# OsJ_02689 – TGB12K interacting protein 3, Oryza sativa

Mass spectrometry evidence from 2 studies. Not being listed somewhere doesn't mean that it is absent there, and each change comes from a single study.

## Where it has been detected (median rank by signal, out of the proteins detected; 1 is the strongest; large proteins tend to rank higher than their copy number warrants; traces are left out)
seed  rank 2200 of 6000 (1 study)
leaf  rank 3000 of 7700 (2 studies, 800 to 5300)

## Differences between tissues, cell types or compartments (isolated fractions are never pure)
seed vs leaf — Oryza sativa — 3.3-fold higher (n=3)